# Kynurenine aminotransferase 3 (KYAT3) in Macaca fascicularis [G8F3A5]

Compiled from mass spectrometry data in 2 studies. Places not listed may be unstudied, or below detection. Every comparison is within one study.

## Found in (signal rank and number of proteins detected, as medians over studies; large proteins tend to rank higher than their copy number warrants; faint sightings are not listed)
- spinal cord; no. 1100 of 5200 (1 study)
- cerebral cortex; no. 1800 of 5300 (1 study)

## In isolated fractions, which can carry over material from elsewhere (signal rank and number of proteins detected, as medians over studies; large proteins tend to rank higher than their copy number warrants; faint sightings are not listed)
- cerebral cortex, synaptosomes; no. 1300 of 7900 (1 study)